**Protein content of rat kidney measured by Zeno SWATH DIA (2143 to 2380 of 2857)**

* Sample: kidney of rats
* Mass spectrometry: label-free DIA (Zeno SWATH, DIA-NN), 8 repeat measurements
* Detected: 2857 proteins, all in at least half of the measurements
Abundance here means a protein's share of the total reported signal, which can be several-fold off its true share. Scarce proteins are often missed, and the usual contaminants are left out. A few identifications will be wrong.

| symbol | accession | name | amount (ppm) |
| --- | --- | --- | --- |
| Ik | Q66HG8 | Protein Red | 21 |
| Stx8 | Q9Z2Q7 | Syntaxin-8 | 21 |
| Ybx3 | Q62764 | Y-box-binding protein 3 | 21 |
| Ddx39a | Q5U216 | ATP-dependent RNA helicase DDX39A | 21 |
| Ago2 | Q9QZ81 | Protein argonaute-2 | 21 |
| Homer3 | Q9Z2X5 | Homer protein homolog 3 | 21 |
| Igbp1 | O08836 | Immunoglobulin-binding protein 1 | 21 |
| Mark2 | O08679 | Serine/threonine-protein kinase MARK2 | 21 |
| Ireb2 | Q62751 | Iron-responsive element-binding protein 2 | 21 |
| Lmf2 | A1L1J9 | Lipase maturation factor 2 | 21 |
| Pkn1 | Q63433 | Serine/threonine-protein kinase N1 | 21 |
| Golga2 | Q62839 | Golgin subfamily A member 2 | 21 |
| Stmn2 | P21818 | Stathmin-2 | 21 |
| Eif2ak2 | Q63184 | Interferon-induced, double-stranded RNA-activated protein kinase | 21 |
| Rcn3 | I6L9G5 | Reticulocalbin-3 | 21 |
| Ube4a | Q6P7A2 | Ubiquitin conjugation factor E4 A | 21 |
| Cpne7 | H1UBN0 | Copine-7 | 21 |
| Rabep2 | Q62835 | Rab GTPase-binding effector protein 2 | 21 |
| Coq4 | Q4FZU1 | Ubiquinone biosynthesis protein COQ4 homolog, mitochondrial | 21 |
| Arhgap29 | Q5PQJ5 | Rho GTPase-activating protein 29 | 21 |
| Ces1d | P16303 | Carboxylesterase 1D | 21 |
| Wdr91 | B2RYI0 | WD repeat-containing protein 91 | 21 |
| Nudt3 | Q566C7 | Diphosphoinositol polyphosphate phosphohydrolase 1 | 21 |
| Patj | F1MAD2 | InaD-like protein | 21 |
| Nup210 | P11654 | Nuclear pore membrane glycoprotein 210 | 20 |
| Ngly1 | Q5XI55 | Peptide-N(4)-(N-acetyl-beta-glucosaminyl)asparagine amidase | 20 |
| Sdf4 | Q91ZS3 | 45 kDa calcium-binding protein | 20 |
| Trio | F1M0Z1 | Triple functional domain protein | 20 |
| Tmco1 | Q5I0H4 | Calcium load-activated calcium channel | 20 |
| Map2 | P15146 | Microtubule-associated protein 2 | 20 |
| Stam2 | Q5XHY7 | Signal transducing adapter molecule 2 | 20 |
| Dlgap4 | P97839 | Disks large-associated protein 4 | 20 |
| Cc2d1b | Q5FVK6 | Coiled-coil and C2 domain-containing protein 1B | 20 |
| Nek7 | D3ZBE5 | Serine/threonine-protein kinase Nek7 | 20 |
| Rnmt | Q5U2U7 | mRNA cap guanine-N(7) methyltransferase | 20 |
| Lgals3bp | O70513 | Galectin-3-binding protein | 20 |
| Csnk1d | Q06486 | Casein kinase I isoform delta | 20 |
| Slc44a2 | B4F795 | Choline transporter-like protein 2 | 20 |
| S100g | P02634 | Protein S100-G | 20 |
| Abhd1 | Q5RK23 | Protein ABHD1 | 20 |
| Hnf4a | P22449 | Hepatocyte nuclear factor 4-alpha | 20 |
| Rilpl1 | D3ZUQ0 | RILP-like protein 1 | 20 |
| Inpp5d | P97573 | Phosphatidylinositol 3,4,5-trisphosphate 5-phosphatase 1 | 20 |
| Ptpra | Q03348 | Receptor-type tyrosine-protein phosphatase alpha | 20 |
| Scyl1 | Q5M9F8 | N-terminal kinase-like protein | 20 |
| Pdpk1 | O55173 | 3-phosphoinositide-dependent protein kinase 1 | 20 |
| Pfkfb1 | P07953 | 6-phosphofructo-2-kinase/fructose-2,6-bisphosphatase 1 | 20 |
| Cfdp1 | Q75UQ2 | Craniofacial development protein 1 | 20 |
| Sult2b1 | Q29YR5 | Sulfotransferase 2B1 | 20 |
| Dhodh | Q63707 | Dihydroorotate dehydrogenase (quinone), mitochondrial | 20 |
| Abhd16a | Q6MG55 | Phosphatidylserine lipase ABHD16A | 20 |
| Nisch | Q4G017 | Nischarin | 20 |
| Chkb | O54783 | Choline/ethanolamine kinase | 20 |
| Cdk18 | O35832 | Cyclin-dependent kinase 18 | 20 |
| Cdh6 | P55280 | Cadherin-6 | 20 |
| Casp3 | P55213 | Caspase-3 | 20 |
| Eif2b2 | Q62818 | Translation initiation factor eIF2B subunit beta | 20 |
| Rab3gap2 | Q5U1Z0 | Rab3 GTPase-activating protein non-catalytic subunit | 20 |
| Ralgapa1 | O55007 | Ral GTPase-activating protein subunit alpha-1 | 20 |
| Nup98 | P49793 | Nuclear pore complex protein Nup98-Nup96 | 19 |
| Pef1 | Q641Z8 | Peflin | 19 |
| Gtf2b | P62916 | Transcription initiation factor IIB | 19 |
| S100a8 | P50115 | Protein S100-A8 | 19 |
| Gfpt1 | P82808 | Glutamine--fructose-6-phosphate aminotransferase [isomerizing] 1 | 19 |
| Cyp3a2 | P05183 | Cytochrome P450 3A2 | 19 |
| Wdr35 | A6N6J5 | WD repeat-containing protein 35 | 19 |
| Spp1 | P08721 | Osteopontin | 19 |
| Pld3 | Q5FVH2 | 5'-3' exonuclease PLD3 | 19 |
| Txndc9 | Q8K581 | Thioredoxin domain-containing protein 9 | 19 |
| Nadk2 | Q1HCL7 | NAD kinase 2, mitochondrial | 19 |
| Bud31 | O70454 | Protein BUD31 homolog | 19 |
| Cyb5r2 | Q6AY12 | NADH-cytochrome b5 reductase 2 | 19 |
| Rab31 | Q6GQP4 | Ras-related protein Rab-31 | 19 |
| Chchd6 | D4A7N1 | MICOS complex subunit Mic25 | 19 |
| Fnta | Q04631 | Protein farnesyltransferase/geranylgeranyltransferase type-1 subunit alpha | 19 |
| Tsnax | Q9JHB5 | Translin-associated protein X | 19 |
| Impact | Q5GFD9 | Protein IMPACT | 19 |
| Lxn | Q64361 | Latexin | 19 |
| C8b | P55314 | Complement component C8 beta chain | 19 |
| Septin12 | Q4V8G5 | Septin-12 | 19 |
| Gfm2 | Q5BJP6 | Ribosome-releasing factor 2, mitochondrial | 19 |
| Gpm6a | Q812E9 | Neuronal membrane glycoprotein M6-a | 19 |
| Wipf1 | Q6IN36 | WAS/WASL-interacting protein family member 1 | 19 |
| Sirpa | P97710 | Tyrosine-protein phosphatase non-receptor type substrate 1 | 19 |
| Ero1a | Q8R4A1 | ERO1-like protein alpha | 19 |
| Slc12a9 | Q66HR0 | Solute carrier family 12 member 9 | 19 |
| Fads1 | Q920R3 | Acyl-CoA (8-3)-desaturase | 19 |
| Pon1 | P55159 | Serum paraoxonase/arylesterase 1 | 19 |
| Gsk3a | P18265 | Glycogen synthase kinase-3 alpha | 19 |
| Tprkb | Q5PQR8 | EKC/KEOPS complex subunit Tprkb | 19 |
| Vps35l | Q5XI83 | VPS35 endosomal protein-sorting factor-like | 18 |
| Them4 | Q566R0 | Acyl-coenzyme A thioesterase THEM4 | 18 |
| Cyp19a1 | P22443 | Aromatase | 18 |
| Stx5 | Q08851 | Syntaxin-5 | 18 |
| Ufsp2 | Q5XIB4 | Ufm1-specific protease 2 | 18 |
| Dohh | Q5PPJ4 | Deoxyhypusine hydroxylase | 18 |
| Agps | Q9EQR2 | Alkyldihydroxyacetonephosphate synthase, peroxisomal | 18 |
| Kif3c | O55165 | Kinesin-like protein KIF3C | 18 |
| Synrg | Q9JKC9 | Synergin gamma | 18 |
| Scamp1 | P56603 | Secretory carrier-associated membrane protein 1 | 18 |
| Crot | P11466 | Peroxisomal carnitine O-octanoyltransferase | 18 |
| Sil1 | Q6P6S4 | Nucleotide exchange factor SIL1 | 18 |
| Adprh | Q02589 | ADP-ribosylhydrolase ARH1 | 18 |
| Erc2 | Q8K3M6 | ERC protein 2 | 18 |
| Rexo2 | Q5U1X1 | Oligoribonuclease, mitochondrial | 18 |
| Mbl2 | P08661 | Mannose-binding protein C | 18 |
| Bid | Q9JLT6 | BH3-interacting domain death agonist | 18 |
| Vcam1 | P29534 | Vascular cell adhesion protein 1 | 18 |
| Egf | P07522 | Pro-epidermal growth factor | 18 |
| Galns | Q32KJ6 | N-acetylgalactosamine-6-sulfatase | 18 |
| Nae1 | Q9Z1A5 | NEDD8-activating enzyme E1 regulatory subunit | 18 |
| Abhd6 | Q5XI64 | Monoacylglycerol lipase ABHD6 | 18 |
| Sbno1 | Q5BJL5 | Protein strawberry notch homolog 1 | 18 |
| F9 | P16296 | Coagulation factor IX | 18 |
| Akr1c9 | P23457 | 3-alpha-hydroxysteroid dehydrogenase | 18 |
| Cspg4 | Q00657 | Chondroitin sulfate proteoglycan 4 | 18 |
| Rapgef4 | Q9Z1C7 | Rap guanine nucleotide exchange factor 4 | 18 |
| Becn1 | Q91XJ1 | Beclin-1 | 18 |
| Cd74 | P10247 | H-2 class II histocompatibility antigen gamma chain | 18 |
| F10 | Q63207 | Coagulation factor X | 18 |
| Gpr107 | D3ZWZ9 | Protein GPR107 | 18 |
| Rbm42 | Q6AXT7 | RNA-binding protein 42 | 18 |
| Vps33a | Q63615 | Vacuolar protein sorting-associated protein 33A | 18 |
| Scoc | Q5RJZ6 | Short coiled-coil protein | 18 |
| Nup107 | P52590 | Nuclear pore complex protein Nup107 | 18 |
| Cd99l2 | Q8R1R5 | CD99 antigen-like protein 2 | 18 |
| Pdlim2 | Q6AYD6 | PDZ and LIM domain protein 2 | 18 |
| Adam10 | Q10743 | Disintegrin and metalloproteinase domain-containing protein 10 | 18 |
| Rwdd4 | Q569B7 | RWD domain-containing protein 4 | 18 |
| Commd3 | Q6P9U3 | COMM domain-containing protein 3 | 17 |
| Pi4k2a | Q99M64 | Phosphatidylinositol 4-kinase type 2-alpha | 17 |
| Prkci | F1M7Y5 | Protein kinase C iota type | 17 |
| Tgfb1i1 | Q99PD6 | Transforming growth factor beta-1-induced transcript 1 protein | 17 |
| Enoph1 | Q5PPH0 | Enolase-phosphatase E1 | 17 |
| Dnajb6 | Q6AYU3 | DnaJ homolog subfamily B member 6 | 17 |
| Abca2 | Q9ESR9 | ATP-binding cassette sub-family A member 2 | 17 |
| Plcg2 | P24135 | 1-phosphatidylinositol 4,5-bisphosphate phosphodiesterase gamma-2 | 17 |
| Wdr70 | Q5EB92 | WD repeat-containing protein 70 | 17 |
| Atp6ap1 | O54715 | V-type proton ATPase subunit S1 | 17 |
| Dab2ip | Q6P730 | Disabled homolog 2-interacting protein | 17 |
| Sfxn5 | Q8CFD0 | Sideroflexin-5 | 17 |
| Clcnkb | P51802 | Chloride channel protein ClC-Kb | 17 |
| Nob1 | Q6VEU1 | RNA-binding protein NOB1 | 17 |
| Srr | Q76EQ0 | Serine racemase | 17 |
| Fcn1 | Q9WTS8 | Ficolin-1 | 17 |
| Zfr | Q562A2 | Zinc finger RNA-binding protein | 17 |
| Tbrg4 | Q5M9G9 | FAST kinase domain-containing protein 4 | 17 |
| Synj1 | Q62910 | Synaptojanin-1 | 17 |
| Shank3 | Q9JLU4 | SH3 and multiple ankyrin repeat domains protein 3 | 17 |
| Ppp4c | Q5BJ92 | Serine/threonine-protein phosphatase 4 catalytic subunit | 17 |
| Bpnt2 | D4AD37 | Golgi-resident adenosine 3',5'-bisphosphate 3'-phosphatase | 17 |
| Atl3 | Q0ZHH6 | Atlastin-3 | 17 |
| Vps52 | O55166 | Vacuolar protein sorting-associated protein 52 homolog | 17 |
| Nceh1 | B2GV54 | Neutral cholesterol ester hydrolase 1 | 17 |
| Acox2 | P97562 | Peroxisomal acyl-coenzyme A oxidase 2 | 17 |
| Acap2 | Q5FVC7 | Arf-GAP with coiled-coil, ANK repeat and PH domain-containing protein 2 | 17 |
| Pex14 | Q642G4 | Peroxisomal membrane protein PEX14 | 17 |
| Wbp2 | Q8R478 | WW domain-binding protein 2 | 17 |
| Kifbp | Q4G074 | KIF-binding protein | 17 |
| Cd200 | P04218 | OX-2 membrane glycoprotein | 17 |
| Ncam1 | P13596 | Neural cell adhesion molecule 1 | 17 |
| Fnbp1 | Q8R511 | Formin-binding protein 1 | 17 |
| Rbm3 | Q925G0 | RNA-binding protein 3 | 17 |
| Chchd4 | Q5BJN5 | Mitochondrial intermembrane space import and assembly protein 40 | 17 |
| F12 | D3ZTE0 | Coagulation factor XII | 17 |
| Hdgfl2 | Q925G1 | Hepatoma-derived growth factor-related protein 2 | 17 |
| Slc44a1 | Q8VII6 | Choline transporter-like protein 1 | 16 |
| Tbcel | Q5PQJ7 | Tubulin-specific chaperone cofactor E-like protein | 16 |
| Clcc1 | Q9WU61 | Chloride channel CLIC-like protein 1 | 16 |
| Scrn1 | Q6AY84 | Secernin-1 | 16 |
| Limd1 | B5DEH0 | LIM domain-containing protein 1 | 16 |
| Fmc1 | Q4G012 | Protein FMC1 homolog | 16 |
| Crnkl1 | P63155 | Crooked neck-like protein 1 | 16 |
| Frmd8 | Q5U2R3 | FERM domain-containing protein 8 | 16 |
| Niban1 | Q9ESN0 | Protein Niban 1 | 16 |
| Msi1 | Q8K3P4 | RNA-binding protein Musashi homolog 1 | 16 |
| Il33 | Q66H70 | Interleukin-33 | 16 |
| Atp6v0d2 | Q5FVL0 | V-type proton ATPase subunit d 2 | 16 |
| Sart1 | Q5XIW8 | U4/U6.U5 tri-snRNP-associated protein 1 | 16 |
| Chid1 | A0JPQ9 | Chitinase domain-containing protein 1 | 16 |
| Trip12 | F1LP64 | E3 ubiquitin-protein ligase TRIP12 | 16 |
| Mybbp1a | O35821 | Myb-binding protein 1A | 16 |
| Pik3r4 | P0C0R5 | Phosphoinositide 3-kinase regulatory subunit 4 | 16 |
| Plcb3 | Q99JE6 | 1-phosphatidylinositol 4,5-bisphosphate phosphodiesterase beta-3 | 16 |
| Slc29a1 | O54698 | Equilibrative nucleoside transporter 1 | 16 |
| Eif2s3y | C9WPN6 | Eukaryotic translation initiation factor 2 subunit 3, Y-linked | 16 |
| Mtmr6 | A0A0G2JXT6 | Phosphatidylinositol-3,5-bisphosphate 3-phosphatase MTMR6 | 16 |
| Mfge8 | P70490 | Lactadherin | 16 |
| Q5M951 | Q5M951 | UPF0688 protein C1orf174 homolog | 16 |
| Map1s | P0C5W1 | Microtubule-associated protein 1S | 16 |
| Acbd4 | Q6DGF9 | Acyl-CoA-binding domain-containing protein 4 | 16 |
| Raver1 | Q5XI28 | Ribonucleoprotein PTB-binding 1 | 16 |
| Igf1 | P08025 | Insulin-like growth factor 1 | 16 |
| Timm10b | Q9R1B1 | Mitochondrial import inner membrane translocase subunit Tim10 B | 16 |
| Mtor | P42346 | Serine/threonine-protein kinase mTOR | 16 |
| Rbm4b | Q64LC9 | RNA-binding protein 4B | 16 |
| Plrg1 | Q9WUC8 | Pleiotropic regulator 1 | 16 |
| Usp16 | Q2KJ09 | Ubiquitin carboxyl-terminal hydrolase 16 | 16 |
| Vipas39 | Q5PQN6 | Spermatogenesis-defective protein 39 homolog | 16 |
| Ndufaf6 | D3ZN43 | NADH dehydrogenase (ubiquinone) complex I, assembly factor 6 | 16 |
| Sort1 | O54861 | Sortilin | 16 |
| Slc34a3 | Q8K4R8 | Sodium-dependent phosphate transport protein 2C | 16 |
| Hspa14 | Q6AYB4 | Heat shock 70 kDa protein 14 | 16 |
| Rab4a | P05714 | Ras-related protein Rab-4A | 16 |
| Dtnbp1 | Q5M834 | Dysbindin | 16 |
| Grk2 | P26817 | Beta-adrenergic receptor kinase 1 | 16 |
| Smarce1 | Q56A18 | SWI/SNF-related matrix-associated actin-dependent regulator of chromatin subfamily E member 1 | 15 |
| S100a1 | P35467 | Protein S100-A1 | 15 |
| Mtfr1l | Q5XII9 | Mitochondrial fission regulator 1-like | 15 |
| Rab3gap1 | P69735 | Rab3 GTPase-activating protein catalytic subunit | 15 |
| Nucks1 | Q9EPJ0 | Nuclear ubiquitous casein and cyclin-dependent kinase substrate 1 | 15 |
| Pars2 | Q5M7W7 | Probable proline--tRNA ligase, mitochondrial | 15 |
| Plcl1 | Q62688 | Inactive phospholipase C-like protein 1 | 15 |
| Akt1 | P47196 | RAC-alpha serine/threonine-protein kinase | 15 |
| Pacsin1 | Q9Z0W5 | Protein kinase C and casein kinase substrate in neurons protein 1 | 15 |
| Crtc2 | Q3LRZ1 | CREB-regulated transcription coactivator 2 | 15 |
| Faf1 | Q924K2 | FAS-associated factor 1 | 15 |
| Ensa | P60841 | Alpha-endosulfine | 15 |
| Slc25a42 | P0C546 | Mitochondrial coenzyme A transporter SLC25A42 | 15 |
| Vti1a | Q9JI51 | Vesicle transport through interaction with t-SNAREs homolog 1A | 15 |
| Fdft1 | Q02769 | Squalene synthase | 15 |
| Prph | P21807 | Peripherin | 15 |
| Ilkap | Q9Z1Z6 | Integrin-linked kinase-associated serine/threonine phosphatase 2C | 15 |
| Acbd6 | Q5RJK8 | Acyl-CoA-binding domain-containing protein 6 | 15 |
| Ncald | Q5PQN0 | Neurocalcin-delta | 15 |
| Wdr7 | Q9ERH3 | WD repeat-containing protein 7 | 15 |
| Mvd | Q62967 | Diphosphomevalonate decarboxylase | 15 |
| Cdc42ep1 | A1A5P0 | Cdc42 effector protein 1 | 15 |
| Cyp27a1 | P17178 | Sterol 26-hydroxylase, mitochondrial | 15 |
| Eln | Q99372 | Elastin | 15 |
| Hmgcs1 | P17425 | Hydroxymethylglutaryl-CoA synthase, cytoplasmic | 15 |
| Sts | P15589 | Steryl-sulfatase | 15 |
| Nol3 | Q62881 | Nucleolar protein 3 | 15 |
| Luzp1 | Q9ESV1 | Leucine zipper protein 1 | 15 |
| Lrrfip1 | Q66HF9 | Leucine-rich repeat flightless-interacting protein 1 | 15 |
| Fip1l1 | Q5U317 | Pre-mRNA 3'-end-processing factor FIP1 | 15 |
| Ctsz | Q9R1T3 | Cathepsin Z | 15 |
| Elp2 | Q496Z0 | Elongator complex protein 2 | 15 |